glyS (Glycine--tRNA ligase beta subunit) in Clostridioides difficile

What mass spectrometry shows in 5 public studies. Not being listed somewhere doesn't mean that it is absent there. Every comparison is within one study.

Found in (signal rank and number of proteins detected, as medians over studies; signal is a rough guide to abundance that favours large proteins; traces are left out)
spores — rank 52 of 1100 (1 study)
cultured cells — rank 210 of 1600 (3 studies, 170 to 340)
cultured cells (Clostridioides difficile with Agathobacter rectalis) — rank 230 of 1700 (1 study)

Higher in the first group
co-culture with Agathobacter rectalis vs mono-culture, in Clostridioides difficile 630 grown anaerobically in mGAM medium: 1.5x (n=4)

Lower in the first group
co-culture with Bifidobacterium longum (separated by transwell membrane, 10 h) vs monoculture, in Clostridioides difficile ATCC 9689 cells grown in RCM medium in a transwell bottom chamber: 1.5x (n=4)